## argG (Argininosuccinate synthase), Streptomyces coelicolor

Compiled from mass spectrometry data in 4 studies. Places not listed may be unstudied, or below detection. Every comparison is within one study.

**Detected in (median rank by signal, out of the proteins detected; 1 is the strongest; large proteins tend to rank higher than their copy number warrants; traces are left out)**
* cultured cells; rank 810 of 1800 (3 studies, 170 to 1200)

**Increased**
* atrA overexpression vs empty vector, both in scbA deletion strain, 27 h, in Streptomyces coelicolor A3(2) scbA deletion strains grown on solid 79NG medium: 1.7x (n=3)

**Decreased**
* 41 h vs 29 h after inoculation (after vs before phosphate depletion), in mycelium of Streptomyces coelicolor M145 from batch fermentations: 3.1x (n=3)
* 65 h vs 33 h after inoculation (after vs before phosphate depletion), in mycelium of Streptomyces coelicolor M1152 from batch fermentations: 3.3x (n=3)
* strain 2H1I vs wild type, in Streptomyces coelicolor colonies grown on SFM agar: 4.2x (n=3)
* strain 9H1A vs wild type, in Streptomyces coelicolor colonies grown on SFM agar: 3.7x (n=3)